## LRIT3 (Leucine-rich repeat, immunoglobulin-like domain and transmembrane domain-containing protein 3), Homo sapiens [Q3SXY7]

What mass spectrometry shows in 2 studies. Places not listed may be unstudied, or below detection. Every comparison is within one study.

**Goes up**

human HMC3 microglial cells | narciclasine (24 h) vs DMSO | 1.8-fold (n=3)
human HMC3 microglial cells | Torin2 (24 h) vs DMSO | 1.8-fold (n=3)
human UM-Chor1 chordoma cells expressing Cas9 | TBXT-inhibiting DARPin D4 vs control DARPin E3_5, both with IGFBP3 knockout | 1.6-fold (n=3)